Bos taurus TSTA3 (Tissue specific transplantation antigen P35B)

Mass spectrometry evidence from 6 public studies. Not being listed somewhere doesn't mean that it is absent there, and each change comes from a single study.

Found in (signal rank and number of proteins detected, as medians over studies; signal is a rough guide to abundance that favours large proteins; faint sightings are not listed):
submandibular gland: no. 60 of 3100 (1 study)
milk somatic cells: no. 700 of 1500 (1 study)
MDBK cells: no. 1400 of 3100 (1 study)
MDBK cells (Bos taurus with Caprine alphaherpesvirus 1): no. 1400 of 3100 (1 study)
cumulus cells: no. 1300 of 2100 (1 study)
testis: no. 2200 of 4400 (1 study)
anterior pituitary: no. 2400 of 3800 (1 study)